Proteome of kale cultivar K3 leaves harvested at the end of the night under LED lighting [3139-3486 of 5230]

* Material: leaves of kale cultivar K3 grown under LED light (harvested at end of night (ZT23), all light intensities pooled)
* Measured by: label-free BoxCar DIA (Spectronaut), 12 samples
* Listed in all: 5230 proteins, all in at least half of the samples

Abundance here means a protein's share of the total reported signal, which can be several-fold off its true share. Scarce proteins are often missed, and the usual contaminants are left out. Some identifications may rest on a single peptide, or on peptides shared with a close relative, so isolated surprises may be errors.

3139. NifU domain-containing protein (A0A0D3B8X7)	18 ppm
3140. Uncharacterized protein (A0A0D3A2J3)	18 ppm
3141. VHS domain-containing protein (A0A0D3CJN8)	18 ppm
3142. RRM domain-containing protein (A0A0D3C9V9)	18 ppm, detected in 11 of 12
3143. SAM_MT_RSMB_NOP domain-containing protein (A0A0D3AE18)	18 ppm
3144. DNA helicase (A0A0D3BDI0)	18 ppm
3145. MLO-like protein (A0A0D3A5W6)	18 ppm, detected in 10 of 12
3146. RNA helicase (A0A0D3BN40)	18 ppm
3147. EF-hand domain-containing protein (A0A0D3DIG2)	18 ppm
3148. Transket_pyr domain-containing protein (A0A0D3E753)	18 ppm
3149. Clu domain-containing protein (A0A0D3DN91)	18 ppm
3150. TIP120 domain-containing protein (A0A0D3DAE2)	18 ppm, detected in 11 of 12
3151. RNA helicase (A0A0D3DU66)	18 ppm
3152. RNA helicase (A0A0D3AQ59)	18 ppm
3153. Protein kinase domain-containing protein (A0A0D3DSE0)	18 ppm
3154. PsbP domain-containing protein (A0A0D3A7X4)	18 ppm
3155. Cyanate hydratase (CYN)	18 ppm
3156. Pectinesterase (A0A0D3DU98)	18 ppm, detected in 11 of 12
3157. Non-reducing end alpha-L-arabinofuranosidase (A0A0D3AEL6)	18 ppm
3158. Uncharacterized protein (A0A0D3A8A9)	18 ppm, detected in 11 of 12
3159. Single-stranded DNA binding protein Ssb-like OB fold domain-containing protein (A0A0D3DNY6)	18 ppm
3160. Tyrosine-protein phosphatase domain-containing protein (A0A0D3B996)	18 ppm
3161. F-box domain-containing protein (A0A0D3C3K3)	18 ppm
3162. Fe2OG dioxygenase domain-containing protein (A0A0D3BEC2)	18 ppm
3163. AMP-binding domain-containing protein (A0A0D3CFU4)	18 ppm
3164. Knot1 domain-containing protein (A0A0D3DAB3)	18 ppm
3165. IBB domain-containing protein (A0A0D3DEC3)	18 ppm
3166. DEK_C domain-containing protein (A0A0D3A6P6)	18 ppm
3167. Transcription termination factor MTERF4, chloroplastic (A0A0D3E062)	18 ppm
3168. Ribosomal protein L2 (A0A0D2ZQF5)	18 ppm
3169. Pectin acetylesterase (A0A0D3BWB8)	18 ppm, detected in 10 of 12
3170. Thioredoxin domain-containing protein (A0A0D3DN41)	18 ppm, detected in 10 of 12
3171. Uncharacterized protein (A0A0D3BTU0)	18 ppm
3172. Acyl-[acyl-carrier-protein] desaturase (A0A0D3B6K3)	18 ppm
3173. Uncharacterized protein (A0A0D3CUP4)	18 ppm
3174. PsbP domain-containing protein (A0A0D3BQK6)	18 ppm
3175. Uncharacterized protein (A0A0D3C1M8)	18 ppm
3176. AICAR transformylase (A0A0D3BRY6)	18 ppm
3177. 60S ribosomal protein L7 (A0A0D3DA05)	18 ppm
3178. 1,3-beta-glucan synthase (A0A0D3CM46)	18 ppm
3179. (S)-2-hydroxy-acid oxidase (A0A0D3DEU6)	18 ppm
3180. Glutathione peroxidase (A0A0D3DH98)	18 ppm
3181. Elp3 domain-containing protein (A0A0D3BQH6)	18 ppm
3182. Arf-GAP domain-containing protein (A0A0D3BYA6)	18 ppm
3183. CCR4-NOT transcription complex subunit 1-like (A0A0D3CTG5)	18 ppm
3184. Photosynthetic NDH subunit of subcomplex B 5, chloroplastic (A0A0D3ATT8)	18 ppm
3185. Protein kinase domain-containing protein (A0A0D3A9L5)	18 ppm
3186. non-specific serine/threonine protein kinase (A0A0D3C9Y4)	17 ppm
3187. Aha1_N domain-containing protein (A0A0D3B2W2)	17 ppm
3188. Pyrophosphate--fructose 6-phosphate 1-phosphotransferase subunit beta (PFP-BETA)	17 ppm
3189. Delta-1-pyrroline-5-carboxylate synthase (A0A0D3BQG1)	17 ppm
3190. Isoleucyl-tRNA synthetase (A0A0D3C0L6)	17 ppm
3191. Transmembrane protein 70, mitochondrial (A0A0D3B526)	17 ppm
3192. Pentacotripeptide-repeat region of PRORP domain-containing protein (A0A0D3A1N8)	17 ppm
3193. Uncharacterized protein (A0A0D3E6Y5)	17 ppm
3194. Cation_ATPase_N domain-containing protein (A0A0D3ALH2)	17 ppm
3195. DUF7906 domain-containing protein (A0A0D3DC47)	17 ppm
3196. Gnk2-homologous domain-containing protein (A0A0D3E3X4)	17 ppm
3197. Leucine-rich repeat-containing N-terminal plant-type domain-containing protein (A0A0D3CK36)	17 ppm, detected in 11 of 12
3198. Single-stranded DNA binding protein Ssb-like OB fold domain-containing protein (A0A0D3C410)	17 ppm
3199. WD_REPEATS_REGION domain-containing protein (A0A0D3DA25)	17 ppm
3200. RRM domain-containing protein (A0A0D3CYU3)	17 ppm
3201. Methyltransf_11 domain-containing protein (A0A0D3AS21)	17 ppm, detected in 6 of 12
3202. NYN domain-containing protein (A0A0D2ZSV7)	17 ppm
3203. Nop domain-containing protein (A0A0D2ZTG4)	17 ppm
3204. Methyltransf_11 domain-containing protein (A0A0D3C5M2)	17 ppm
3205. C2H2-type domain-containing protein (A0A0D3AY72)	17 ppm, detected in 8 of 12
3206. PABS domain-containing protein (A0A0D3D725)	17 ppm
3207. S-methyl-5-thioribose kinase (A0A0D3CPI1)	17 ppm
3208. Uncharacterized protein (A0A0D3AUX4)	17 ppm, detected in 10 of 12
3209. Metallophos domain-containing protein (A0A0D3BFI2)	17 ppm
3210. S10_plectin domain-containing protein (A0A0D3DG52)	17 ppm
3211. Glyco_transf_20 domain-containing protein (A0A0D3DJ58)	17 ppm
3212. RRM domain-containing protein (A0A0D3B406)	17 ppm
3213. RRM domain-containing protein (A0A0D3DZT8)	17 ppm, detected in 11 of 12
3214. SAC domain-containing protein (A0A0D3DSE6)	17 ppm
3215. DBR1 domain-containing protein (A0A0D3DH91)	17 ppm, detected in 10 of 12
3216. NTP_transferase domain-containing protein (A0A0D3AQK4)	17 ppm
3217. Uncharacterized protein (A0A0D3B3W0)	17 ppm
3218. Superoxide dismutase (A0A0D3E1M0)	17 ppm
3219. MATH domain-containing protein (A0A0D3C1J2)	17 ppm
3220. AT4G36440-like protein (A0A0D3A1J0)	17 ppm, detected in 11 of 12
3221. Ubiquinone biosynthesis protein (A0A0D3CBF5)	17 ppm
3222. 30S ribosomal protein S21, chloroplastic (A0A0D3E0G1)	17 ppm
3223. DUF3143 domain-containing protein (A0A0D3EAH8)	17 ppm, detected in 11 of 12
3224. Dynamin-related protein 1E (A0A0D3DUJ2)	17 ppm
3225. Uncharacterized protein (A0A0D3E2G0)	17 ppm
3226. Protein kinase domain-containing protein (A0A0D3A1T8)	17 ppm
3227. Phospholipase D (A0A0D3E9D5)	17 ppm
3228. Alpha-galactosidase (A0A0D3AW15)	17 ppm
3229. non-specific serine/threonine protein kinase (A0A0D3DNC0)	17 ppm
3230. RRM domain-containing protein (A0A0D3BAZ5)	17 ppm
3231. Nucleosome assembly protein (A0A0D3EBX2)	17 ppm
3232. Expansin-like A2 (A0A0D3A0T0)	17 ppm
3233. 2-C-methyl-D-erythritol 2,4-cyclodiphosphate synthase (A0A0D3E4F1)	17 ppm
3234. Ras-related protein Rab7 (A0A0D3ACG2)	17 ppm
3235. Intron-binding protein aquarius (A0A0D3BQS8)	17 ppm
3236. Exocyst complex component (A0A0D3ASB8)	17 ppm
3237. Methyltransferase (A0A0D3B0Z8)	17 ppm
3238. AP-4 complex subunit epsilon (A0A0D3CD64)	17 ppm
3239. NAD-dependent protein deacylase (A0A0D3AI94)	17 ppm
3240. Uncharacterized protein (A0A0D3CMG6)	17 ppm
3241. Calcium-transporting ATPase (A0A0D3ALK4)	17 ppm, detected in 11 of 12
3242. Histidinol-phosphatase (A0A0D3BJD4)	17 ppm
3243. Non-specific serine/threonine protein kinase (A0A0D2ZPQ3)	17 ppm
3244. Cytochrome P450 (A0A0D2ZSH7)	17 ppm
3245. SpoU_methylase domain-containing protein (A0A0D3A7X3)	17 ppm
3246. O-methyltransferase domain-containing protein (A0A0D3CW63)	17 ppm
3247. Tr-type G domain-containing protein (A0A0D3CAZ7)	17 ppm
3248. SCP domain-containing protein (A0A0D3BDN8)	17 ppm, detected in 9 of 12
3249. Nucleosome assembly protein (A0A0D3A6I4)	17 ppm
3250. 2-phytyl-1,4-beta-naphthoquinone methyltransferase, chloroplastic (MENG)	17 ppm
3251. Vac14_Fig4_bd domain-containing protein (A0A0D3E7G2)	17 ppm
3252. Peroxin-14 (A0A0D3BFM5)	17 ppm
3253. TF-B3 domain-containing protein (A0A0D3ACE5)	17 ppm
3254. Uncharacterized protein (A0A0D3CT25)	17 ppm
3255. RRM domain-containing protein (A0A0D3DI36)	17 ppm
3256. AvrRpt-cleavage domain-containing protein (A0A0D3BD78)	17 ppm
3257. NAD(P)-bd_dom domain-containing protein (A0A0D3C9K1)	17 ppm
3258. Uncharacterized protein (A0A0D3C8H3)	17 ppm
3259. Nop domain-containing protein (A0A0D3DCD8)	17 ppm
3260. KRR1 small subunit processome component (A0A0D3EGV3)	17 ppm
3261. 5'-nucleotidase (A0A0D3CWI5)	17 ppm
3262. Carbonic anhydrase (A0A0D3A276)	17 ppm, detected in 11 of 12
3263. non-specific serine/threonine protein kinase (A0A0D3AJX7)	17 ppm
3264. Sinigrinase (A0A0D3E2W7)	17 ppm, detected in 10 of 12
3265. Coatomer subunit gamma (A0A0D3A200)	17 ppm
3266. Ubiquitin carboxyl-terminal hydrolase (A0A0D3BCF7)	17 ppm
3267. DUF295 domain-containing protein (A0A0D3D632)	17 ppm, detected in 11 of 12
3268. Beta-galactosidase (A0A0D3BU47)	17 ppm
3269. Photosystem I subunit O (A0A0D3DJF5)	17 ppm, detected in 11 of 12
3270. Carboxypeptidase (A0A0D3AY17)	17 ppm
3271. Protein kinase domain-containing protein (A0A0D3CZ29)	17 ppm
3272. 14_3_3 domain-containing protein (A0A0D3D7D5)	17 ppm
3273. Peptidyl-prolyl cis-trans isomerase (A0A0D3BA08)	17 ppm
3274. Enoyl reductase (ER) domain-containing protein (A0A0D3BJQ2)	16 ppm, detected in 9 of 12
3275. PDZ_3 domain-containing protein (A0A0D3C030)	16 ppm
3276. PHD finger-like domain-containing protein 5A (A0A0D3B444)	16 ppm
3277. J domain-containing protein (A0A0D3C4D9)	16 ppm
3278. Uncharacterized protein (A0A0D3DE75)	16 ppm
3279. Complex III subunit II (A0A0D3CRG6)	16 ppm
3280. DUF1682 domain-containing protein (A0A0D3A5Y1)	16 ppm, detected in 9 of 12
3281. Electron transfer flavoprotein subunit alpha (A0A0D3BMG9)	16 ppm
3282. Polyadenylate-binding protein (A0A0D3BDS4)	16 ppm
3283. Cellulose synthase (A0A0D3A2M0)	16 ppm
3284. Alpha-galactosidase (A0A0D3B0A4)	16 ppm
3285. Uncharacterized protein (A0A0D2ZW19)	16 ppm
3286. Quinolinate phosphoribosyltransferase [decarboxylating] (A0A0D3AV62)	16 ppm
3287. Methyltransferase (A0A0D3B5W8)	16 ppm, detected in 10 of 12
3288. ADF-H domain-containing protein (A0A0D3B2I7)	16 ppm
3289. UMP-CMP kinase (A0A0D3A691)	16 ppm, detected in 11 of 12
3290. Patatin (A0A0D3E4Z6)	16 ppm
3291. ATP citrate synthase (A0A0D3E586)	16 ppm
3292. Expansin (A0A0D2ZSY1)	16 ppm
3293. Uncharacterized protein (A0A0D2ZT81)	16 ppm
3294. Uroporphyrinogen_deCOase domain-containing protein (A0A0D3BNX8)	16 ppm
3295. Ferredoxin (A0A0D3C2E2)	16 ppm
3296. Alkaline/neutral invertase (A0A0D3EDC5)	16 ppm
3297. Glutathione S-transferase (A0A0D3ARG0)	16 ppm
3298. Pre-mRNA-processing factor 19 (A0A0D3BSG3)	16 ppm
3299. AAA domain-containing protein (A0A0D3C833)	16 ppm
3300. Pectate lyase superfamily protein domain-containing protein (A0A0D3CVA8)	16 ppm, detected in 11 of 12
3301. Delta(3)-Delta(2)-enoyl-CoA isomerase (A0A0D3DLS0)	16 ppm
3302. WPP domain-containing protein (A0A0D3CNV8)	16 ppm
3303. Kinesin motor domain-containing protein (A0A0D3CJI6)	16 ppm
3304. Trypsin inhibitor (A0A0D3D0C0)	16 ppm
3305. 3-ketoacyl-CoA synthase (A0A0D3C275)	16 ppm
3306. Glycosyltransferase subfamily 4-like N-terminal domain-containing protein (A0A0D3AZB8)	16 ppm
3307. HABP4_PAI-RBP1 domain-containing protein (A0A0D3DMI0)	16 ppm
3308. Cytochrome P450 (A0A0D3ADL8)	16 ppm, detected in 7 of 12
3309. Peptidylprolyl isomerase (A0A0D3CJL5)	16 ppm
3310. AAA domain-containing protein (A0A0D3EAQ3)	16 ppm
3311. WD_REPEATS_REGION domain-containing protein (A0A0D2ZRC7)	16 ppm, detected in 8 of 12
3312. Glutamine amidotransferase type-2 domain-containing protein (A0A0D3B672)	16 ppm
3313. Uncharacterized protein (A0A0D3C8I8)	16 ppm
3314. Structural maintenance of chromosomes protein (A0A0D3C2A7)	16 ppm
3315. Bulb-type lectin domain-containing protein (A0A0D3D1P1)	16 ppm, detected in 7 of 12
3316. Nascent polypeptide-associated complex subunit beta (A0A0D3DWR1)	16 ppm
3317. GOLD domain-containing protein (A0A0D3CZ89)	16 ppm
3318. Heat shock protein 70 (A0A0D3CDE3)	16 ppm
3319. Plastid division regulator MinE (A0A0D3APA4)	16 ppm
3320. Beta-fructofuranosidase (A0A0D3C9P9)	16 ppm
3321. Uncharacterized protein (A0A0D3B4V3)	16 ppm
3322. Xyloglucan endotransglucosylase/hydrolase (A0A0D3BEN4)	16 ppm
3323. Sinigrinase (A0A0D3CUW4)	16 ppm, detected in 9 of 12
3324. LisH domain-containing protein (A0A0D3E2H9)	16 ppm
3325. Single-stranded DNA binding protein Ssb-like OB fold domain-containing protein (A0A0D3DGL3)	16 ppm
3326. TPR_REGION domain-containing protein (A0A0D3E3R7)	16 ppm
3327. Glutathione transferase (A0A0D3E034)	16 ppm
3328. Glucan endo-1,3-beta-D-glucosidase (A0A0D3E3H5)	16 ppm
3329. Usp domain-containing protein (A0A0D3CYX0)	16 ppm
3330. LysM domain-containing protein (A0A0D3BE79)	16 ppm
3331. ATP-dependent DNA helicase (A0A0D3D387)	16 ppm
3332. S1-like domain-containing protein (A0A0D3E957)	16 ppm
3333. YTH domain-containing protein (A0A0D3ADZ3)	16 ppm
3334. UDP-N-acetylmuramoyl-L-alanyl-D-glutamate--2,6-diaminopimelate ligase MurE homolog, chloroplastic (A0A0D3E3Y2)	16 ppm
3335. SCD domain-containing protein (A0A0D3BNH6)	16 ppm
3336. 7,8-dihydroneopterin aldolase (A0A0D3AEE7)	16 ppm
3337. RNA helicase (A0A0D2ZU97)	16 ppm
3338. Helicase ATP-binding domain-containing protein (A0A0D3BZ97)	16 ppm
3339. DNA-directed RNA polymerase subunit beta (A0A0D3BKN9)	16 ppm
3340. Ribosomal_L18_c domain-containing protein (A0A0D3BDA5)	16 ppm
3341. Pectate lyase (A0A0D3BXU2)	16 ppm
3342. Probable 6-phosphogluconolactonase (A0A0D3DD32)	16 ppm
3343. Leucine-rich repeat-containing N-terminal plant-type domain-containing protein (A0A0D3A469)	16 ppm
3344. RNA helicase (A0A0D3CTI9)	16 ppm, detected in 11 of 12
3345. Peptide deformylase (A0A0D3CAH1)	16 ppm
3346. TatD related DNase (A0A0D3BYI8)	16 ppm
3347. Serine/threonine-protein phosphatase (A0A0D3API0)	16 ppm, detected in 10 of 12
3348. Valyl-tRNA synthetase (A0A0D3DXB9)	16 ppm
3349. tRNA-5-taurinomethyluridine 2-sulfurtransferase (A0A0D3BMI5)	16 ppm
3350. Uncharacterized protein (A0A0D3DHW6)	15 ppm
3351. Pectinesterase (A0A0D2ZY22)	15 ppm
3352. Uncharacterized protein (A0A0D3CBD0)	15 ppm
3353. Ubiquitin carboxyl-terminal hydrolase (A0A0D3CY86)	15 ppm
3354. TPR_REGION domain-containing protein (A0A0D3CVX9)	15 ppm
3355. MI domain-containing protein (A0A0D3BFH9)	15 ppm
3356. Dynamin-related protein 1E (A0A0D3BWQ0)	15 ppm
3357. Myb-like domain-containing protein (A0A0D3D192)	15 ppm
3358. Senescence domain-containing protein (A0A0D3DSG7)	15 ppm, detected in 8 of 12
3359. Pyr_redox_2 domain-containing protein (A0A0D3B443)	15 ppm
3360. Uncharacterized protein (A0A0D3E2T7)	15 ppm
3361. Pentacotripeptide-repeat region of PRORP domain-containing protein (A0A0D3BYA7)	15 ppm
3362. Importin N-terminal domain-containing protein (A0A0D3C3E8)	15 ppm
3363. HMA domain-containing protein (A0A0D3AFJ3)	15 ppm, detected in 11 of 12
3364. CRAL-TRIO domain-containing protein (A0A0D3E1Y8)	15 ppm
3365. mRNA cap-binding protein (A0A0D3B1R4)	15 ppm
3366. ANK_REP_REGION domain-containing protein (A0A0D3BK51)	15 ppm
3367. Mitochondrial pyruvate carrier (A0A0D3A551)	15 ppm
3368. Uncharacterized protein (A0A0D2ZPT8)	15 ppm
3369. Lipoxygenase (A0A0D2ZQ06)	15 ppm
3370. Alpha-1,4 glucan phosphorylase (A0A0D3AWL1)	15 ppm
3371. Tocopherol cyclase (A0A0D3DHD7)	15 ppm
3372. NADH dehydrogenase [ubiquinone] 1 beta subcomplex subunit 10-B (A0A0D3ACK7)	15 ppm
3373. CYTH domain-containing protein (A0A0D3BDJ8)	15 ppm
3374. TPR_REGION domain-containing protein (A0A0D3DIS0)	15 ppm
3375. Uncharacterized protein (A0A0D3DJR1)	15 ppm, detected in 11 of 12
3376. Aamy domain-containing protein (A0A0D3BQE8)	15 ppm
3377. RRM domain-containing protein (A0A0D3DKD1)	15 ppm
3378. ATOZI1 (A0A0D3B917)	15 ppm
3379. Protein kinase domain-containing protein (A0A0D3B4Y6)	15 ppm
3380. Uncharacterized protein (A0A0D3BS27)	15 ppm
3381. Uncharacterized protein (A0A0D3CHQ4)	15 ppm
3382. RNA helicase (A0A0D3CBX5)	15 ppm, detected in 10 of 12
3383. AA_kinase domain-containing protein (A0A0D3CIS4)	15 ppm
3384. ABC1 domain-containing protein (A0A0D3AZU3)	15 ppm
3385. RRM domain-containing protein (A0A0D3CPC2)	15 ppm
3386. Pentacotripeptide-repeat region of PRORP domain-containing protein (A0A0D3CAI3)	15 ppm, detected in 10 of 12
3387. Nuclear pore complex protein Nup85 (A0A0D3A2D8)	15 ppm
3388. Annexin (A0A0D3DKI6)	15 ppm
3389. lycopene beta-cyclase (A0A0D3CLI1)	15 ppm
3390. Beta-hexosaminidase eukaryotic type N-terminal domain-containing protein (A0A0D3CY83)	15 ppm
3391. Prohibitin (A0A0D3DB82)	15 ppm
3392. AAA domain-containing protein (A0A0D3BF26)	15 ppm
3393. Sinigrinase (A0A0D3CD25)	15 ppm
3394. ESF1 domain-containing protein (A0A0D3C007)	15 ppm, detected in 10 of 12
3395. NTP_transferase domain-containing protein (A0A0D3AJX8)	15 ppm
3396. Uncharacterized protein (A0A0D3DSB5)	15 ppm
3397. Protein kinase domain-containing protein (A0A0D3ACR2)	15 ppm
3398. F-box domain-containing protein (A0A0D3DH19)	15 ppm, detected in 10 of 12
3399. Serine/threonine-protein phosphatase (A0A0D3B6D2)	15 ppm
3400. TPR_REGION domain-containing protein (A0A0D3AD19)	15 ppm
3401. Glucose-1-phosphate adenylyltransferase (A0A0D3CE30)	15 ppm
3402. Lipase_GDSL domain-containing protein (A0A0D3A3P0)	15 ppm
3403. non-specific serine/threonine protein kinase (A0A0D3DVA6)	15 ppm
3404. Geranylgeranyl reductase (A0A0D3D0N3)	15 ppm
3405. SRP54 domain-containing protein (A0A0D3EI18)	15 ppm
3406. NPH3 domain-containing protein (A0A0D3CXY9)	15 ppm
3407. Defensin-like protein (A0A0D3DGW9)	15 ppm, detected in 11 of 12
3408. Rho_N domain-containing protein (A0A0D3A467)	15 ppm
3409. AAA domain-containing protein (A0A0D3DVD4)	15 ppm
3410. Protein kinase domain-containing protein (A0A0D3CJZ6)	15 ppm
3411. Exonuclease domain-containing protein (A0A0D2ZRY5)	15 ppm, detected in 10 of 12
3412. GrpE protein homolog (A0A0D3AJK3)	15 ppm
3413. RNA helicase (A0A0D3B0L0)	15 ppm
3414. Large ribosomal subunit protein uL4m (A0A0D2ZRI2)	15 ppm
3415. Elongator complex protein 4 (A0A0D3CL87)	15 ppm, detected in 9 of 12
3416. Uncharacterized protein (A0A0D3B1E5)	15 ppm
3417. Obg domain-containing protein (A0A0D3AJS8)	15 ppm, detected in 11 of 12
3418. Eukaryotic translation initiation factor 2A (A0A0D3CWY6)	15 ppm
3419. Uncharacterized protein (A0A0D3DZ25)	15 ppm
3420. Translin family protein (A0A0D3B5B9)	15 ppm
3421. Bet_v_1 domain-containing protein (A0A0D3CZP7)	15 ppm
3422. DHO_dh domain-containing protein (A0A0D3ACR5)	15 ppm
3423. Gal_mutarotas_2 domain-containing protein (A0A0D3BFB4)	15 ppm
3424. Dehydrin (A0A0D3CBS0)	15 ppm
3425. Coiled-coil domain-containing protein (A0A0D3CZM3)	15 ppm
3426. Peroxisomal membrane protein 11B (A0A0D3BHT2)	15 ppm
3427. HMA domain-containing protein (A0A0D3AJ42)	15 ppm
3428. RNA helicase (A0A0D3B541)	15 ppm
3429. Large ribosomal subunit protein uL6 alpha-beta domain-containing protein (A0A0D3ATS4)	15 ppm, detected in 9 of 12
3430. Tetratricopeptide repeat protein SKI3 (A0A0D3D178)	15 ppm
3431. Enoyl-CoA hydratase (A0A0D3DED2)	15 ppm, detected in 11 of 12
3432. Jacalin-type lectin domain-containing protein (A0A0D3BQM9)	15 ppm, detected in 6 of 12
3433. Dehydrin (A0A0D3D125)	15 ppm
3434. Carbonic anhydrase (A0A0D3APL8)	15 ppm
3435. SURF1-like protein (A0A0D3CJ51)	15 ppm
3436. GDP-mannose 4,6-dehydratase (A0A0D3DDY1)	15 ppm
3437. Uncharacterized protein (A0A0D3BEV6)	15 ppm
3438. dihydroxy-acid dehydratase (A0A0D3AAX8)	15 ppm, detected in 10 of 12
3439. Diaminohydroxyphosphoribosylaminopyrimidine deaminase (A0A0D3BKT8)	15 ppm, detected in 11 of 12
3440. FAD-binding PCMH-type domain-containing protein (A0A0D3E6H5)	15 ppm
3441. Alkyl transferase (A0A0D3ECI7)	14 ppm
3442. DUF7950 domain-containing protein (A0A0D3CE14)	14 ppm
3443. 40S ribosomal protein S19 (A0A0D3AG29)	14 ppm
3444. ADP-ribosyl cyclase/cyclic ADP-ribose hydrolase (A0A0D3A4E2)	14 ppm, detected in 10 of 12
3445. Poly [ADP-ribose] polymerase (A0A0D3BT65)	14 ppm
3446. SWIM-type domain-containing protein (A0A0D3ACY2)	14 ppm, detected in 6 of 12
3447. Histone H2B (A0A0D3B783)	14 ppm, detected in 10 of 12
3448. NAD(P)-bd_dom domain-containing protein (A0A0D3AB11)	14 ppm
3449. Agenet domain-containing protein (A0A0D2ZTQ9)	14 ppm
3450. Ureidoglycolate hydrolase (A0A0D3D8P3)	14 ppm
3451. Macro domain-containing protein (A0A0D3APA1)	14 ppm
3452. TBCC domain-containing protein 1 (A0A0D3BX55)	14 ppm
3453. Non-specific serine/threonine protein kinase (A0A0D3E3D5)	14 ppm
3454. Coatomer subunit beta' (A0A0D3BBK5)	14 ppm
3455. LEA_2 domain-containing protein (A0A0D3DZU3)	14 ppm, detected in 8 of 12
3456. Usp domain-containing protein (A0A0D3BBQ0)	14 ppm
3457. AB hydrolase-1 domain-containing protein (A0A0D3EDD5)	14 ppm
3458. PHB domain-containing protein (A0A0D3B3Y4)	14 ppm
3459. BAHD acyltransferase DCR (A0A0D3DD85)	14 ppm
3460. BolA-like protein (A0A0D3B1N7)	14 ppm, detected in 11 of 12
3461. Aquaporin (A0A0D3BQ83)	14 ppm
3462. 3-hydroxyisobutyryl-CoA hydrolase (A0A0D3BLX1)	14 ppm
3463. 3-oxoacyl-[acyl-carrier-protein] reductase (A0A0D3EHG5)	14 ppm, detected in 10 of 12
3464. Vesicle-associated membrane protein 724 (A0A0D3A7U4)	14 ppm
3465. Oxidored_FMN domain-containing protein (A0A0D3AR32)	14 ppm
3466. Glucan endo-1,3-beta-D-glucosidase (A0A0D3AK95)	14 ppm
3467. Flavoprotein domain-containing protein (A0A0D3BBX8)	14 ppm
3468. Pantothenate kinase 2 (A0A0D2ZS61)	14 ppm
3469. Protein kinase domain-containing protein (A0A0D3BR50)	14 ppm
3470. Glucose-6-phosphate 1-dehydrogenase (A0A0D3CT50)	14 ppm
3471. Glucan endo-1,3-beta-D-glucosidase (A0A0D3EBU0)	14 ppm
3472. Protein NAP1 (A0A0D3BRY2)	14 ppm, detected in 11 of 12
3473. Coatomer subunit beta (A0A0D3DH72)	14 ppm
3474. 2Fe-2S ferredoxin-type domain-containing protein (A0A0D3CM15)	14 ppm
3475. Gamma-glutamylcyclotransferase (A0A0D3CNN5)	14 ppm
3476. Jacalin-type lectin domain-containing protein (A0A0D3AD51)	14 ppm
3477. Ste24 endopeptidase (A0A0D3DB64)	14 ppm
3478. Mannosyl-glycoprotein endo-beta-N-acetylglucosaminidase (A0A0D3AZU9)	14 ppm, detected in 7 of 12
3479. Membrane insertase YidC/Oxa/ALB C-terminal domain-containing protein (A0A0D3B703)	14 ppm, detected in 9 of 12
3480. Xyloglucan endotransglucosylase/hydrolase (A0A0D3A361)	14 ppm, detected in 9 of 12
3481. 3-hydroxyacyl-CoA dehydrogenase (A0A0D3BA24)	14 ppm
3482. Methyltransferase domain-containing protein (A0A0D3DGT0)	14 ppm
3483. Protein kinase domain-containing protein (A0A0D3C972)	14 ppm
3484. Protein TIC 40, chloroplastic (A0A0D3AJD8)	14 ppm
3485. Uncharacterized protein (A0A0D3A765)	14 ppm, detected in 10 of 12
3486. Glutathione S-transferase (A0A0D3CCZ4)	14 ppm